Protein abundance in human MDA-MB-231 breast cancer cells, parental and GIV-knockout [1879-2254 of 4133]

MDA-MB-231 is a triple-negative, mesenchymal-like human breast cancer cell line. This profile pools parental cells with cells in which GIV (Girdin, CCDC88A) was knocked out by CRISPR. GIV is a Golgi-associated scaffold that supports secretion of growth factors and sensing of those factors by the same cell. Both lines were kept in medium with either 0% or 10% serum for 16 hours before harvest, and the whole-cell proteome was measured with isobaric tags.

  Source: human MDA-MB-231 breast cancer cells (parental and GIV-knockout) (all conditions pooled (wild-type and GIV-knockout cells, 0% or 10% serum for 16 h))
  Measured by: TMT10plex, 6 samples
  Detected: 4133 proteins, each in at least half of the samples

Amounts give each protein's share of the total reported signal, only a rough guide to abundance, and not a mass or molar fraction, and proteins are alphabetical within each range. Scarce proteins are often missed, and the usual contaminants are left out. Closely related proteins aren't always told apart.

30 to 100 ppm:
AACS; AARS2; AARSD1; ABHD11; ABHD12; ACOX1; ACSL1; ACYP1; ADAM10; ADD1; ADI1; ADSL; AFG2A; AGFG1; AIDA; ALDH5A1; ALDOC; AMPD2; ANAPC7; ANXA8L1; APOO; APRT; ARFGAP3; ARHGAP18.
ARHGAP29; ARHGEF10; ARID1A; ARL2; ARL6IP4; ARMCX2; ARMCX3; ARPC3; ARPC5L; ARPIN; ATP13A1; ATP6V1B2; ATRX; AXL; B4GALT1; BAIAP2; BOD1L1; BUD13; CAAP1; CAMK2D; CASKIN2; CBS; CCDC137; CCNK.
CD47; CDC42BPB; CDCA8; CDK2; CEBPB; CERS2; CHAF1B; CHLSN; CIAPIN1; CLPP; CLUH; CMTR1; COL12A1; COL5A1; COPG2; COPS6; COX7A2L; CST1; CSTB; CTBP2; CTSL; CUL3; CUL5; CYB5A.
DAB2; DCAF13; DCK; DDAH2; DDX20; DDX52; DFFA; DHRS7B; DHX16; DNAAF10; DNAJB4; DNAJB6; DNAJC13; DNAJC5; DOCK7; DPP9; ECHDC1; EED; EIF3K; EIF4G3; ELAC2; ELOA; EMC8; EML4.
ENAH; ENO3; ENOPH1; EPS15; ERH; ESAM; EXOC4; EXOC7; EXOSC5; FAM98A; FN1; FNDC3B; FNTA; FSAF1; FUT8; FXN; GAR1; GCSH; GLG1; GM2A; GMDS; GNA11; GNA13; GOLGA3.
GOPC; GPATCH8; GPX1; GRWD1; GTF3C4; H1-2; H1-4; H2AC12; H3-7; HACD3; HAT1; HECTD1; HIP1R; HM13; HMGCL; HNRNPD; HPCAL1; HSPA13; HSPBP1; HTATIP2; IDE; IGBP1; IGF2BP1; IMP4.
IST1; JPT1; JUNB; KCTD12; KDM3B; KIF2C; KLC2; KNOP1; LAMB3; LAMC1; LARS2; LEO1; LRBA; LSM8; LYPLA2; MAD1L1; MAPKAPK2; MEPCE; METAP1; MGAT1; MGME1; MIA2; MMS19; MMTAG2.
MRPL22; MRPL4; MRPL44; MRPS16; MRPS18B; MRPS25; MRPS28; MYG1; MYO1E; NAE1; NBN; NCBP1; NDRG1; NDUFA12; NELFCD; NFKB2; NFYC; NGDN; NHP2; NIF3L1; NMD3; NMI; NNMT; NOL11.
NOL8; NOP14; NPTN; NT5C2; NT5DC3; NTPCR; NUDT19; NUDT9; NUP37; NUP42; NUP58; OGT; ORC2; OSBPL3; P3H3; PAK1IP1; PAPSS1; PCYT1A; PCYT2; PDXK; PEPD; PFKM; PGLS; PGM3.
PHC2; PHPT1; PI4K2A; PIPSL; PIR; PLA2G4A; PLAT; PLEKHA5; PNPLA6; POGZ; POLD1; POLE3; POLR1F; POLR2C; POLR2G; POLR2H; PPAT; PPIE; PPIL3; PPIL4; PPP1R10; PPP1R9B; PPP2R5D; PPP2R5E.
PPT1; PQBP1; PRCP; PRKRA; PRMT3; PRPF38A; PRPF38B; PRPS2; PRPSAP2; PSME3; PSPH; PTPN23; QSOX2; RAB11FIP1; RAB12; RAB1B; RAB21; RAB27A; RAB3GAP2; RABEP1; RABL3; RAPH1; RB1; RBBP6.
RBFOX2; RBM3; RCL1; RELA; RIF1; RNF213; RNF40; RPA2; RPA3; RPF2; RPL36; RPL7L1; RPRD2; RPS15A; RRAS2; RRP12; RSF1; RTN4IP1; SAR1A; SBDS; SCAMP3; SCARB2; SDAD1; SEC16A.
SEC23IP; SEC24B; SEC24D; SEC61A1; SELENOF; SENP3; SEPTIN11; SERPINE2; SFSWAP; SHMT1; SLC25A12; SLC25A4; SLC30A1; SLFN5; SMARCD2; SMN1; SNRPA; SNRPD3; SNTB2; SNU13; SNX3; SOAT1; SPATS2L; SPTAN1.
SPTLC2; SREK1; SRPK1; SRPK3; SRPRB; STAG2; STAMBP; STAU2; STK24; STK38; SUGP2; TAGLN; TAP2; TAX1BP1; TBCD; TBL1XR1; TEX264; THOC1; THOC3; THUMPD1; TIMM23; TIMM29; TIMP1; TKFC.
TMA16; TMCO1; TMEM11; TMEM126A; TMEM165; TMEM30A; TMF1; TMX3; TOLLIP; TRIP11; TRIP6; TRMT6; TSN; TSNAX; TSSC4; TUBB3; TXNDC9; UBA3; UBQLN1; UBXN4; UBXN7; UCHL3; UPF3B; UROD.
UTP20; VPS45; VPS4A; VPS4B; WAPL; WASF2; WASHC1; WDHD1; WDR74; WTAP; XRCC1; YES1; ZCCHC8; ZNF207; ZNF622; ZPR1.